== IDH2 Isocitrate dehydrogenase [NAD] regulatory subunit 2, mitochondrial in Arabidopsis thaliana [P93032] ==

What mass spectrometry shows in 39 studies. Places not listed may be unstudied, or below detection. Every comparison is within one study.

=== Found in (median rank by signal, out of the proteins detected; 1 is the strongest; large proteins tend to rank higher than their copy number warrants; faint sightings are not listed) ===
root [rank 1300 of 4800 (7 studies, 440 to 3000)]
cell suspension culture [rank 1500 of 4800 (1 study)]
cultured cells [rank 1600 of 5100 (2 studies, 1500 to 1700)]
seedling (Arabidopsis thaliana with Actinacidiphila bryophytorum) [rank 1100 of 2400 (1 study)]
seedling (Arabidopsis thaliana with Actinacidiphila cocklensis) [rank 1100 of 2400 (1 study)]
whole plant [rank 2000 of 4800 (4 studies, 1700 to 4200)]
seedling [rank 2000 of 4900 (12 studies, middle half 1600 to 2200)]
leaf [rank 1800 of 3500 (4 studies, 1500 to 2200)]
rosette [rank 2100 of 3800 (3 studies, 1600 to 3100)]
mature pollen [rank 2200 of 3700 (1 study)]
shoot [rank 2700 of 5300 (2 studies, 2500 to 2900)]
leaf epidermis [rank 2400 of 3700 (1 study)]
seed [rank 3800 of 7800 (1 study)]

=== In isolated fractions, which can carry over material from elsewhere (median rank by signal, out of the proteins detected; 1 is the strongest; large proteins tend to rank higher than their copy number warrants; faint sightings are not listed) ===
cell suspension culture, soluble fraction [rank 870 of 6000 (1 study)]

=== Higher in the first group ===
iron deficiency vs control — rosette leaves of hydroponically grown Arabidopsis thaliana Col-0 plants — 1.9x (n=4)
simultaneous copper and iron deficiency vs control — rosette leaves of hydroponically grown Arabidopsis thaliana Col-0 plants — 1.7x (n=4)
pNHP1 line vs wild type — leaves of 28-day-old Arabidopsis thaliana plants — 1.9x (n=3)
pNHP2 line vs wild type — leaves of 28-day-old Arabidopsis thaliana plants — 1.9x (n=3)
var1-1 mutant vs wild type, under cold stress at 12 °C — whole Arabidopsis thaliana plants — 3x (n=3)

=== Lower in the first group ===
phosphate vs phosphate-starved — Arabidopsis thaliana suspension cell cultures — 1.6x (n=4)
72 h white light vs 0 h (etiolated) — whole seedlings of Arabidopsis thaliana Col-0 grown 3 days in the dark — 1.7x (n=3)
96 h white light vs 0 h (etiolated) — whole seedlings of Arabidopsis thaliana Col-0 grown 3 days in the dark — 1.8x (n=3)

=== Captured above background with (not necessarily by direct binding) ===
MTF BirA mitochondrial pull-down vs wild-type control pull-down — streptavidin pull-downs of mitochondria from Arabidopsis thaliana root cell cultures — 2.8x (n=3)
mRACE pull-down of MTF-labelled mitochondria vs wild-type negative control, root cultures — mRACE affinity purifications from Arabidopsis thaliana root cultures — 2.9x (n=3)
mRACE pull-down of MTF-labelled mitochondria vs wild-type negative control, seedlings — mRACE affinity purifications from seedlings of Arabidopsis thaliana — 6.1x (n=4)